Shoot lipids of Arabidopsis thaliana after one day at 38 °C versus 22 °C (positive-ion LC-MS with ion mobility)

Seventeen-day-old Col-0 plants grown on agar were held at 38 °C for one day, starting about 3 h after the lights came on. Controls remained at 22 °C, and lipids from the aerial parts were analysed in positive ion mode. Under heat, plants reduce the unsaturation of their membrane lipids, and acyl chains released from membranes can be stored as triacylglycerol (TAG).

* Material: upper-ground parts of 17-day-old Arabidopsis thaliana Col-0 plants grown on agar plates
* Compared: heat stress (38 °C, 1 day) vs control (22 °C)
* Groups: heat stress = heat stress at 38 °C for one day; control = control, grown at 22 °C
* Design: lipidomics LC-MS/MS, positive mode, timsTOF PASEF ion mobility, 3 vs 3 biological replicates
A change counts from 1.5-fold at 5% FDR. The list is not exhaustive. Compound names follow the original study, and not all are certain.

Of 148 compounds compared, 26 were higher and 18 lower in “heat stress” than in “control”.

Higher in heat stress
Molecule,Fold,Replicates agreeing
TG 16:3_18:3_18:3,62x,3/3
TG 18:2_16:3_18:3,47x,3/3
TG 18:3_18:3_18:3,9.9x,3/3
TG 18:2_18:3_18:3,8.1x,3/3
TG 16:0_18:3_18:3,7.4x,3/3
TG 16:1_18:2_18:3,7.3x,3/3
PC 32:6,7.2x,3/3
TG 16:2_18:2_18:3,6.6x,3/3
TG 18:1_18:3_18:3,5.2x,3/3
PC 16:0_16:0,4.5x,3/3
PC 16:0_16:3,3.7x,3/3
AHexCAS 16:0,3.3x,3/3
AHexSIS 18:1,3.3x,3/3
TG 18:2_18:2_18:3,3.2x,3/3
MGDG 18:2_18:3,2.7x,3/3
MGDG 18:1_18:3,2.6x,3/3
PE 32:3,2.5x,3/3
DGDG 18:1_18:3,2.5x,3/3
TG 16:0_18:2_18:3,2.4x,3/3
LPC 18:0,2.3x,3/3
PC 16:3_18:3,2.1x,3/3
AHexSIS 16:0,2.1x,3/3
PE 34:1,2x,3/3
AHexSIS 18:3,2x,3/3
DG 18:3_18:3,1.9x,3/3
PC 18:2_16:3,1.8x,3/3

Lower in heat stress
Name,Fold,Replicates agreeing
PE 42:3,4x,3/3
PE 42:2,3.9x,3/3
PE 40:2,2.7x,3/3
SQDG 18:3_18:3,2.4x,3/3
DGDG 16:2_18:3,2x,3/3
MGDG 16:0_18:1,1.9x,3/3
MGDG 18:3_18:3,1.7x,3/3
PC 38:5,1.7x,3/3
MGDG 16:3_18:3,1.7x,3/3
PC 18:2_20:2,1.7x,3/3
PC 18:2_18:2,1.7x,3/3
PC 38:6,1.7x,3/3
DG 16:0_18:2,1.6x,3/3
PG 16:1_18:3,1.6x,3/3
PE 18:2_18:2,1.6x,3/3
PC 18:2_18:3,1.5x,3/3
PE 36:5,1.5x,3/3
DGDG 16:0_18:3,1.5x,3/3

TAGs carrying 18:3 and 16:3 chains rise most, by up to about sixty-fold. Meanwhile, polyunsaturated membrane species such as MGDG 16:3_18:3, MGDG 18:3_18:3 and SQDG 18:3_18:3 decline. This pattern fits polyunsaturated chains being moved from chloroplast membrane lipids into storage lipid during heat stress.